Chromatin structure-remodeling complex protein BSH (BSH), Arabidopsis thaliana

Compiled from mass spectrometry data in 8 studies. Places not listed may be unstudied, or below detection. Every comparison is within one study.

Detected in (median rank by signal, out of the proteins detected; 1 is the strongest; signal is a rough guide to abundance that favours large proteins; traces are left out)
- seedling  rank 3800 of 5800 (3 studies, 1200 to 4000)
- whole plant  rank 6300 of 10000 (1 study)

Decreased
- gun1-101 clpc1 double mutant (20 days) vs wild type (11 days), in seedlings of Arabidopsis thaliana Col-0: 1.9× (n=3)
- light-grown vs dark-grown, in Arabidopsis thaliana cell suspension cultures: quantified only in dark (n=4)

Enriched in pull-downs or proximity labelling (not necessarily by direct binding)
- SWP73B-YFP pull-down vs YFP-only control, in anti-GFP pull-downs from three-week-old Arabidopsis thaliana plants: 420× (n=6)
- BSH-YFP pull-down vs YFP-only control, in anti-GFP pull-downs from three-week-old Arabidopsis thaliana plants: 30000× (n=4)
- histone H2B-TurboID pull-down vs nuclear TurboID-YFP control, in biotin-labelled streptavidin pull-downs from transgenic Arabidopsis thaliana seedlings expressing nuclear TurboID-YFP: 5.1× (n=3)
- CHR4 pull-down vs YFP alone, in GFP-trap pull-downs from nuclei of Arabidopsis thaliana shoot tissue: 12× (n=3)
- AP1 pull-down vs YFP alone, in GFP-trap pull-downs from nuclei of Arabidopsis thaliana shoot tissue: 8.4× (n=3)